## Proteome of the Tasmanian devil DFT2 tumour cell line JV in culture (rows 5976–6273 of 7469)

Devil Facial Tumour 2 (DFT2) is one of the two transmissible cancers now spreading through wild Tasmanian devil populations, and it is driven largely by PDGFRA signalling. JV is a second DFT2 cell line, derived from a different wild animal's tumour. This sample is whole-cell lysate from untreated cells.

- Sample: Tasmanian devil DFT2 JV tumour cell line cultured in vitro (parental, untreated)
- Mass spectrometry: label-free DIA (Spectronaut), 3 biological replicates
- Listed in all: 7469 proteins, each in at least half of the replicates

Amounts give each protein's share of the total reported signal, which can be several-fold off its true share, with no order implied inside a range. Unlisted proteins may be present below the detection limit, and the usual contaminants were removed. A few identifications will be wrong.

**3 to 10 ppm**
- A0A7N4NJW8 – Dynein light chain
- A0A7N4P656 – POZ/BTB and AT hook containing zinc finger 1
- A0A7N4P8U5 – TFIIS-type domain-containing protein
- A0A7N4PQV6 – AH domain-containing protein
- A0A7N4V593 – RRM domain-containing protein
- AADAT – Aminotransferase class I/classII domain-containing protein [A0A7N4NU61]
- AATK – Apoptosis associated tyrosine kinase [A0A7N4PZQ3]
- ABCB10 – ATP binding cassette subfamily B member 10 [G3WN80]
- ABHD13 – Abhydrolase domain containing 13 [G3W5L6]
- ACTR5 – Actin related protein 5 [G3WUB2]
- ADAM15 – ADAM metallopeptidase domain 15 [A0A7N4NL81]
- ADCY6 – Adenylate cyclase type 6 [G3VZA2]
- ADGRA2 – Adhesion G protein-coupled receptor A2 [A0A7N4NPI3]
- AGAP1 – ArfGAP with GTPase domain, ankyrin repeat and PH domain 1 [A0A7N4NHG0]
- AIFM2 – Apoptosis inducing factor mitochondria associated 2 [A0A7N4V840]
- ALKBH5 – RNA demethylase ALKBH5 [A0A7N4V7A5]
- AP3M2 – AP-3 complex subunit mu-2 [G3WZ94]
- APLP2 – Amyloid beta precursor like protein 2 [G3VZN8]
- ARHGEF26 – Rho guanine nucleotide exchange factor 26 [G3WV54]
- ARID4B – AT-rich interaction domain 4B [G3WR68]
- ARID5B – AT-rich interactive domain-containing protein 5B [A0A7N4PPQ8]
- ASTE1 – Asteroid homolog 1 [G3VU98]
- AZI2 – 5-azacytidine induced 2 [A0A7N4NZQ7]
- B4GALT1 – Beta-1,4-galactosyltransferase [A0A7N4NI01]
- B4GALT5 – Beta-1,4-galactosyltransferase [A0A7N4PVE4]
- BAG4 – BAG cochaperone 4 [G3WYB2]
- BANP – Protein BANP [G3VHZ1]
- BASP1 – Brain abundant membrane attached signal protein 1 [A0A7N4NZ99]
- BBS2 – Bardet-Biedl syndrome 2 protein homolog [G3W852]
- BCL2 – Apoptosis regulator Bcl-2 [A0A7N4PQN7]
- BIRC5 – Baculoviral IAP repeat-containing protein 5 [A0A7N4PX88]
- BMP2K – BMP2 inducible kinase [G3VY74]
- BORCS8 – BLOC-1 related complex subunit 8 [A0A7N4NV60]
- BRCC3 – Lys-63-specific deubiquitinase [A0A7N4PZY6]
- BUD13 – BUD13 homolog [A0A7N4Q058]
- C16orf87 – Chromosome 16 open reading frame 87 [A0A7N4NMQ4]
- C4H6orf136 – Uncharacterized protein [G3VY50]
- CACUL1 – CDK2 associated cullin domain 1 [G3W1A0]
- CALHM2 – Calcium homeostasis modulator family member 2 [A0A7N4PM02]
- CAMK1D – Calcium/calmodulin dependent protein kinase ID [A0A7N4PL52]
- CAMKMT – Calmodulin-lysine N-methyltransferase [A0A7N4UYV9]
- CASKIN2 – CASK interacting protein 2 [G3X161]
- CCM2 – PID domain-containing protein [A0A7N4PAQ7]
- CCNA2 – Cyclin A2 [G3VF80]
- CDH4 – Cadherin 4 [G3WUQ7]
- CDK5RAP1 – CDK5 regulatory subunit associated protein 1 [G3VNV9]
- CDON – Cell adhesion associated, oncogene regulated [G3VPP6]
- CEBPZOS – CEBPZ opposite strand [A0A7N4P7X4]
- CENPM – Centromere protein M [A0A7N4PNH7]
- CEP85 – Centrosomal protein 85 [G3W8M7]
- CFTR – Cystic fibrosis transmembrane conductance regulator [A0A7N4PY84]
- CHPF2 – Hexosyltransferase [A0A7N4Q0V4]
- CHST12 – Carbohydrate sulfotransferase [A0A7N4UY58]
- CLCN4 – Chloride channel protein [A0A7N4NRU6]
- CNOT4 – CCR4-NOT transcription complex subunit 4 [G3WKR3]
- COA8 – Cytochrome c oxidase assembly factor 8 [A0A7N4NT58]
- COQ8A – Coenzyme Q8A [G3WAS1]
- COX18 – Cytochrome c oxidase assembly factor COX18 [A0A7N4V498]
- CRTC1 – CREB regulated transcription coactivator 1 [G3W5A3]
- CRY1 – Cryptochrome circadian regulator 1 [A0A7N4NM90]
- CSGALNACT2 – Hexosyltransferase [G3WC02]
- CUEDC1 – CUE domain containing 1 [G3VU39]
- CYB5R4 – Cytochrome b5 reductase 4 [A0A7N4V3G9]
- CYTH4 – Cytohesin 4 [G3WQR5]
- DDA1 – DET1- and DDB1-associated protein 1 [A0A7N4Q0C9]
- DENND11 – DENN domain-containing protein 11 [A0A7N4PXT4]
- DIS3L – DIS3 like exosome 3'-5' exoribonuclease [G3WBL7]
- DNAAF2 – Protein kintoun [A0A7N4NRB0]
- DNM1 – dynamin GTPase [A0A7N4NU38]
- DNMT3A – DNA (cytosine-5-)-methyltransferase [G3VZR3]
- DPH6 – Diphthine--ammonia ligase [A0A7N4PFR9]
- DTD1 – D-aminoacyl-tRNA deacylase [A0A7N4PEM9]
- DYNC2LI1 – Cytoplasmic dynein 2 light intermediate chain 1 [G3X3F8]
- EDA – Ectodysplasin A [A0A7N4NVH0]
- EEF1AKMT2 – EEF1A lysine methyltransferase 2 [A0A7N4V1Z4]
- EEF2K – Eukaryotic elongation factor 2 kinase [A0A7N4NQD7]
- EIF4E2 – Eukaryotic translation initiation factor 4E family member 2 [A0A7N4NZ38]
- EPB41L4B – FERM domain-containing protein [A0A7N4NPN6]
- EPHA2 – receptor protein-tyrosine kinase [G3WDU5]
- EPHB4 – receptor protein-tyrosine kinase [G3W0Z3]
- ERICH1 – Glutamate rich 1 [A0A7N4PC20]
- ESCO2 – Establishment of sister chromatid cohesion N-acetyltransferase 2 [G3X237]
- EXT2 – Exostosin glycosyltransferase 2 [A0A7N4NQG8]
- F2 – Prothrombin [G3WV15]
- FAM210B – Family with sequence similarity 210 member B [A0A7N4PET8]
- FBRS – Fibrosin [A0A7N4V6H9]
- FBXO38 – F-box protein 38 [G3WLM0]
- FHIP1B – FHF complex subunit HOOK interacting protein 1B [G3VHE2]
- FMO5 – Flavin-containing monooxygenase 5 [A0A7N4PJV0]
- FTO – Alpha-ketoglutarate-dependent dioxygenase FTO [A0A7N4NFL0]
- G3WMW3 – WH2 domain-containing protein
- GALNT17 – Polypeptide N-acetylgalactosaminyltransferase [A0A7N4PBA0]
- GARRE1 – Granule associated Rac and RHOG effector 1 [A0A7N4NPN4]
- GAS7 – Growth arrest specific 7 [G3VQP8]
- GGH – folate gamma-glutamyl hydrolase [A0A7N4NFY3]
- GGNBP2 – Gametogenetin-binding protein 2 [G3VRR8]
- GINS1 – DNA replication complex GINS protein PSF1 [A0A7N4NUB7]
- GPAT4 – Glycerol-3-phosphate acyltransferase 4 [G3WV51]
- GPN1 – GPN-loop GTPase [G3WP65]
- GRK3 – G protein-coupled receptor kinase [G3W2B6]
- GSTM3 – glutathione transferase [G3VTY3]
- GTF2H3 – General transcription factor IIH subunit 3 [G3WTI0]
- GXYLT2 – Glucoside xylosyltransferase 2 [G3WSG8]
- HDHD5 – Haloacid dehalogenase like hydrolase domain containing 5 [G3VJZ5]
- HECA – Hdc homolog, cell cycle regulator [A0A7N4P9P9]
- HELLS – Helicase, lymphoid specific [A0A7N4NGG6]
- HELZ – Helicase with zinc finger [A0A7N4Q036]
- HS6ST1 – Heparan-sulfate 6-O-sulfotransferase [G3WKD8]
- HUS1 – Checkpoint protein HUS1 [G3W0W1]
- IFNGR1 – Interferon gamma receptor 1 [A0A7N4PG72]
- IL27RA – Fibronectin type-III domain-containing protein [G3W768]
- IL6ST – Interleukin 6 cytokine family signal transducer [G3W9W3]
- ING5 – Inhibitor of growth protein [A0A7N4UY66]
- INO80 – Chromatin-remodeling ATPase INO80 [G3WUZ6]
- INSC – INSC spindle orientation adaptor protein [A0A7N4NZJ2]
- INTS5 – Integrator complex subunit 5 [A0A7N4NZX5]
- ITPRIP – Inositol 1,4,5-trisphosphate receptor interacting protein [A0A7N4NUY5]
- KDELR3 – ER lumen protein-retaining receptor [A0A7N4PYA6]
- KDM8 – Lysine demethylase 8 [G3W9A6]
- KIAA1191 – Putative monooxygenase p33MONOX [A0A7N4PC69]
- KIN – Kin17 DNA and RNA binding protein [A0A7N4V5I9]
- KLHL15 – Kelch-like protein 15 [A0A7N4P206]
- KMT2A – Histone-lysine N-methyltransferase [G3WHA2]
- LIAS – Lipoyl synthase, mitochondrial [A0A7N4UYM0]
- LIG4 – DNA ligase [A0A7N4NYN2]
- LMBRD2 – LMBR1 domain containing 2 [G3VS13]
- LOC100915745 – Cyclin-dependent kinases regulatory subunit [A0A7N4P1A9]
- LOC100919594 – NACHT domain-containing protein [A0A7N4V1M0]
- LOC100921010 – separase [G3VPI8]
- LOC100926318 – DNA-directed RNA polymerases I and III subunit RPAC2 [A0A7N4P8I9]
- LOC100926457 – Leucine-rich repeat-containing protein 14 [A0A7N4V0H5]
- LOC100927648 – MCP methyltransferase CheR-type SAM-binding domain-containing protein [G3VGA7]
- LOC100929612 – AP complex mu/sigma subunit domain-containing protein [A0A7N4V4S6]
- LOC100930252 – Uncharacterized protein [A0A7N4P3V9]
- LOC100933131 – Baculoviral IAP repeat containing 2 [A0A7N4NKU2]
- LOC100934456 – AIG1-type G domain-containing protein [A0A7N4PS13]
- LPGAT1 – Lysophosphatidylglycerol acyltransferase 1 [A0A7N4NH51]
- LRRC1 – Leucine rich repeat containing 1 [A0A7N4PJ00]
- LRRC45 – Leucine rich repeat containing 45 [G3VWV6]
- LRRK2 – non-specific serine/threonine protein kinase [G3WVN1]
- LTO1 – LTO1 maturation factor of ABCE1 [A0A7N4V2F2]
- MACROD1 – Mono-ADP ribosylhydrolase 1 [A0A7N4PF18]
- MARF1 – Meiosis regulator and mRNA stability factor 1 [G3W407]
- MARS2 – Methionine--tRNA ligase, mitochondrial [G3X0K4]
- MED9 – Mediator of RNA polymerase II transcription subunit 9 [G3X0B7]
- MGME1 – Mitochondrial genome maintenance exonuclease 1 [G3X2I2]
- MKNK2 – MAPK interacting serine/threonine kinase 2 [A0A7N4NUS7]
- MMAA – Metabolism of cobalamin associated A [G3VR08]
- MORC3 – MORC family CW-type zinc finger 3 [G3VRD8]
- MPG – DNA-3-methyladenine glycosylase II [A0A7N4NSB5]
- MRPL32 – Mitochondrial ribosomal protein L32 [G3VST7]
- MRS2 – Magnesium transporter [G3VZC8]
- MSL1 – MSL complex subunit 1 [A0A7N4P827]
- MTRR – 5-methyltetrahydrofolate-homocysteine methyltransferase reductase [G3VX21]
- MYBL2 – MYB proto-oncogene like 2 [G3VTJ3]
- MYCBP2 – RCR-type E3 ubiquitin transferase [A0A7N4NTF4]
- MYD88 – Myeloid differentiation primary response protein MyD88 [A0A7N4PZT4]
- MYO1B – Myosin IB [A0A7N4PYW9]
- N4BP1 – NEDD4 binding protein 1 [G3WVC2]
- NBR1 – NBR1 autophagy cargo receptor [A0A7N4PFG2]
- NCAPG2 – Non-SMC condensin II complex subunit G2 [G3WF23]
- NCOA1 – Nuclear receptor coactivator [A0A7N4NS31]
- NCOR1 – Nuclear receptor corepressor 1 [A0A7N4NJI4]
- NFKB2 – Nuclear factor kappa B subunit 2 [G3X3M2]
- NFRKB – Nuclear factor related to kappaB binding protein [G3VKV4]
- NOM1 – Nucleolar protein with MIF4G domain 1 [G3X0M6]
- NPRL3 – GATOR complex protein NPRL3 [A0A7N4PP22]
- NSD3 – Nuclear receptor binding SET domain protein 3 [A0A7N4PPU5]
- NSL1 – NSL1 component of MIS12 kinetochore complex [A0A7N4PMP0]
- NSMAF – Neutral sphingomyelinase activation associated factor [A0A7N4NLD3]
- NSMCE1 – Non-structural maintenance of chromosomes element 1 homolog [A0A7N4PKL3]
- NSRP1 – Nuclear speckle splicing regulatory protein 1 [A0A7N4P074]
- NT5DC3 – 5'-nucleotidase domain containing 3 [G3VAE7]
- NUBPL – NUBP iron-sulfur cluster assembly factor, mitochondrial [G3W313]
- OLFML2B – Olfactomedin like 2B [G3W1C9]
- PAM – Peptidylglycine alpha-amidating monooxygenase [A0A7N4NQG2]
- PAN3 – PAN2-PAN3 deadenylation complex subunit PAN3 [G3X0V7]
- PANK4 – 4'-phosphopantetheine phosphatase [G3WMU1]
- PAXIP1 – PAX interacting protein 1 [A0A7N4NHL9]
- PGAP1 – GPI inositol-deacylase [A0A7N4NXE8]
- PIGG – GPI ethanolamine phosphate transferase 2 [A0A7N4P864]
- PIK3C2A – Phosphatidylinositol-4-phosphate 3-kinase catalytic subunit type 2 alpha [G3VD73]
- PKP4 – Plakophilin 4 [A0A7N4PPD1]
- PLEKHG1 – Pleckstrin homology and RhoGEF domain containing G1 [G3W6T0]
- POC1A – POC1 centriolar protein A [A0A7N4V7W9]
- POLR2D – RNA polymerase II subunit D [A0A7N4UZW3]
- PPTC7 – Protein phosphatase [A0A7N4PCJ1]
- PRMT6 – Protein arginine methyltransferase 6 [A0A7N4V3U4]
- PRMT8 – Protein arginine methyltransferase 8 [G3W0H9]
- PRRG1 – Proline rich and Gla domain 1 [A0A7N4P6V4]
- PTK2B – non-specific protein-tyrosine kinase [A0A7N4P5K2]
- PTPRG – protein-tyrosine-phosphatase [G3X0A8]
- PTPRM – protein-tyrosine-phosphatase [A0A7N4PRR3]
- R3HDM4 – R3H domain-containing protein [G3VJV0]
- RASAL2 – RAS protein activator like 2 [A0A7N4NJH1]
- RBL1 – RB transcriptional corepressor like 1 [A0A7N4V102]
- RBM46 – Probable RNA-binding protein 46 [A0A7N4NIS9]
- RCC1L – RCC1 like [A0A7N4P5H6]
- RCHY1 – Ring finger and CHY zinc finger domain containing 1 [A0A7N4P5T8]
- RFESD – Rieske Fe-S domain containing [G3WF26]
- RFT1 – Protein RFT1 homolog [A0A7N4P1X9]
- RIOX2 – Bifunctional lysine-specific demethylase and histidyl-hydroxylase [A0A7N4NL74]
- RMND1 – Required for meiotic nuclear division 1 homolog [A0A7N4NI70]
- RNF113A – Ring finger protein 113A [G3W479]
- RNF41 – E3 ubiquitin-protein ligase NRDP1 [G3VIL7]
- RPS6KA2 – Ribosomal protein S6 kinase [G3VW05]
- RSBN1 – Round spermatid basic protein 1 [A0A7N4P6G3]
- RSRC1 – Arginine and serine rich coiled-coil 1 [A0A7N4PM15]
- SAT2 – Spermidine/spermine N1-acetyltransferase family member 2 [G3WSG3]
- SCAMP2 – Secretory carrier-associated membrane protein [A0A7N4PXM9]
- SCARB1 – Scavenger receptor class B member 1 [G3VH07]
- SCFD2 – Sec1 family domain containing 2 [A0A7N4PJ43]
- SCLT1 – Sodium channel and clathrin linker 1 [G3WPJ8]
- SDE2 – Replication stress response regulator SDE2 [A0A7N4P179]
- SELENOS – Selenoprotein S [A0A7N4PLK7]
- SFT2D1 – Vesicle transport protein [A0A7N4PDN2]
- SFXN4 – Sideroflexin 4 [A0A7N4PUP8]
- SGK3 – Serum/glucocorticoid regulated kinase family member 3 [A0A7N4NSI5]
- SLC20A1 – Phosphate transporter [A0A7N4V869]
- SLC20A2 – Phosphate transporter [G3X0Q9]
- SLC25A16 – Solute carrier family 25 member 16 [G3W8N7]
- SLC30A1 – Solute carrier family 30 member 1 [G3WQM6]
- SLC35C2 – Solute carrier family 35 member C2 [G3W721]
- SLC39A1 – Solute carrier family 39 member 1 [G3WE50]
- SLC9A6 – Sodium/hydrogen exchanger [A0A7N4PHH7]
- SMARCAD1 – SWI/SNF-related matrix-associated actin-dependent regulator of chromatin subfamily A containing DEAD/H box 1 [G3VE33]
- SMG6 – Telomerase-binding protein EST1A [G3W8E0]
- SNX11 – Sorting nexin 11 [A0A7N4PDF0]
- SOD3 – Superoxide dismutase [G3W9F8]
- SP2 – Sp2 transcription factor [A0A7N4NQS7]
- SPATA13 – Spermatogenesis associated 13 [G3W7K1]
- SPATA5L1 – Spermatogenesis associated 5 like 1 [G3VTY8]
- SPRYD3 – SPRY domain containing 3 [G3VG19]
- SULF2 – Extracellular sulfatase [A0A7N4PUG2]
- SUPT3H – SPT3 homolog, SAGA and STAGA complex component [A0A7N4NTA2]
- SUZ12 – Polycomb protein VEFS-Box domain-containing protein [G3X3C1]
- SYDE1 – Synapse defective Rho GTPase homolog 1 [G3W074]
- TAF5 – LisH domain-containing protein [A0A7N4P9R9]
- TAOK2 – Protein kinase domain-containing protein [A0A7N4NRB1]
- TBC1D12 – TBC1 domain family member 12 [A0A7N4P8R4]
- TBC1D4 – TBC1 domain family member 4 [G3X3S4]
- TBCEL – Tubulin folding cofactor E like [A0A7N4NLR6]
- TCF12 – BHLH domain-containing protein [A0A7N4PNT7]
- TDRD10 – RRM domain-containing protein [A0A7N4P9P7]
- TENT4B – Terminal nucleotidyltransferase 4B [A0A7N4P198]
- TEX14 – Testis expressed 14, intercellular bridge forming factor [A0A7N4NSD8]
- TGS1 – Trimethylguanosine synthase [A0A7N4V3M7]
- THNSL1 – Threonine synthase like 1 [G3WWT9]
- THOC7 – THO complex subunit 7 homolog [G3WDT2]
- TJAP1 – Tight junction-associated protein 1 domain-containing protein [A0A7N4P9K7]
- TMEM201 – Transmembrane protein 201 [G3VV06]
- TMEM242 – Transmembrane protein 242 [A0A7N4P5X6]
- TMEM41A – Transmembrane protein 41A [A0A7N4P3R2]
- TMEM53 – Transmembrane protein 53 [G3WF60]
- TMEM59 – Transmembrane protein 59 [A0A7N4PG94]
- TMEM87B – Transmembrane protein 87B [A0A7N4UYY8]
- TMF1 – TATA element modulatory factor 1 [A0A7N4PDP7]
- TNS2 – Tensin 2 [A0A7N4PHI9]
- TPCN2 – Two pore segment channel 2 [G3VQB3]
- TRAFD1 – TRAF-type zinc finger domain containing 1 [G3W5B0]
- TSR3 – 18S rRNA aminocarboxypropyltransferase [A0A7N4NLC0]
- TTC17 – Tetratricopeptide repeat domain 17 [G3X3S8]
- TTC30B – Tetratricopeptide repeat protein 30 [A0A7N4V4Y6]
- TTC8 – Tetratricopeptide repeat domain 8 [A0A7N4NKT2]
- TTF2 – Transcription termination factor 2 [G3X1B9]
- TTI1 – TELO2 interacting protein 1 [A0A7N4PIZ9]
- TTK – TTK protein kinase [A0A7N4NGQ9]
- TTPAL – Alpha tocopherol transfer protein like [G3W0I2]
- TUBGCP6 – Tubulin gamma complex associated protein 6 [G3W5K0]
- TULP3 – Tubby-like protein [A0A7N4V807]
- TXNDC16 – Thioredoxin domain containing 16 [G3VF54]
- TXNRD2 – thioredoxin-disulfide reductase [A0A7N4P350]
- UBR3 – E3 ubiquitin-protein ligase [G3X102]
- UBR7 – Ubiquitin protein ligase E3 component n-recognin 7 [A0A7N4PXR0]
- UEVLD – UEV domain-containing protein [A0A7N4PAZ1]
- ULK3 – Serine/threonine-protein kinase ULK3 [A0A7N4PLX2]
- USP13 – Ubiquitin carboxyl-terminal hydrolase [G3WYQ1]
- USP16 – Ubiquitin carboxyl-terminal hydrolase 16 [G3WCE9]
- VAV2 – Vav guanine nucleotide exchange factor 2 [G3WAL3]
- WDR20 – WD repeat domain 20 [A0A7N4PNC8]
- WDR45B – WD repeat domain 45B [A0A7N4NFZ1]
- WDR90 – WD repeat domain 90 [G3W8M2]
- WFS1 – Wolframin ER transmembrane glycoprotein [G3WW98]
- WNK2 – non-specific serine/threonine protein kinase [A0A7N4P9R4]
- WRAP53 – WD repeat containing antisense to TP53 [G3WRR1]
- XIAP – X-linked inhibitor of apoptosis [G3WUX1]
- XRCC4 – X-ray repair cross complementing 4 [G3W756]
- YIPF1 – Protein YIPF [G3VXQ6]
- ZBTB33 – Zinc finger and BTB domain containing 33 [G3W7F4]
- ZBTB43 – Zinc finger and BTB domain containing 43 [A0A7N4PCE8]
- ZDHHC6 – Palmitoyltransferase [A0A7N4NZ04]
- ZFYVE1 – Zinc finger FYVE-type containing 1 [A0A7N4P939]
- ZNF292 – Zinc finger protein 292 [G3W3B7]
- ZNF503 – Zinc finger protein 503 [G3WJG4]
- ZNF800 – Zinc finger protein 800 [A0A7N4V6C6]
- ZNHIT3 – HIT-type domain-containing protein [A0A7N4P7T4]
- ZNRF1 – Zinc and ring finger 1 [A0A7N4PUI7]
- ZYG11B – Zyg-11 family member B, cell cycle regulator [G3VEC9]